YML079W – Uncharacterized protein YML079W, Saccharomyces cerevisiae

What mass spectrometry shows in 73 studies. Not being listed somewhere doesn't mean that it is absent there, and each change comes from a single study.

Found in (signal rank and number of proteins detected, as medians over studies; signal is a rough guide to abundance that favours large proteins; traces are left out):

- colonies  #820 of 2500 (1 study)
- cultured cells  #1300 of 3200 (69 studies, middle half 930 to 1600)
- meiotic cells  #1600 of 2600 (1 study)

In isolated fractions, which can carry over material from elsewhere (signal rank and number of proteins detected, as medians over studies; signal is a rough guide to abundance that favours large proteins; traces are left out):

- cultured cells, soluble fraction  #720 of 2700 (1 study)

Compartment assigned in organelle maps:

- cytosol  yeast cells

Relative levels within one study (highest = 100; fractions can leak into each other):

- fractions of cultured cells: 30 kDa filter retentate 100, 50 kDa filter retentate 74, 100 kDa filter retentate 43
- fractions of cultured cells: cytosol 100, 3,000 g pellet 12, 24,000 g pellet 11, 12,000 g pellet 10, down to 1,000 g pellet 9

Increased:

- Saccharomyces cerevisiae P1 strain colonies grown 4 days on GMA medium; whi2 deletion vs wild type: 1.6× (n=3)
- Saccharomyces cerevisiae P1 strain colonies grown 4 days on GMA medium; psr1 psr2 double deletion vs wild type: 1.7× (n=3)
- clarified lysate of Saccharomyces cerevisiae BY4742 cells from log-phase culture; desiccated and rehydrated soluble fraction vs total lysate: 2.5× (n=3)
- haploid Saccharomyces cerevisiae cells grown in SCD medium; prior heat shock vs no heat shock, 1 h glucose starvation: 2.1× (n=4)

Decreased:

- Saccharomyces cerevisiae chemostat cultures at dilution rate 0.2 per hour; nitrogen limitation (C/N 30) vs carbon limitation: 1.5× (n=2)
- Saccharomyces cerevisiae chemostat cultures at dilution rate 0.2 per hour; nitrogen limitation (C/N 50) vs carbon limitation: 1.5× (n=2)
- Saccharomyces cerevisiae chemostat cultures at dilution rate 0.2 per hour; nitrogen limitation (C/N 115) vs carbon limitation: 2.3× (n=2)
- Saccharomyces cerevisiae bioethanol strain Ethanol Red grown in anaerobic glucose-limited chemostats; 12 °C vs 30 °C: 2.4× (n=3)
- W303 Saccharomyces cerevisiae cells synchronized in G1 with alpha factor and released; nocodazole mitotic arrest (90 min) vs early S-phase (30 min) after release from G1: 1.4× (n=3)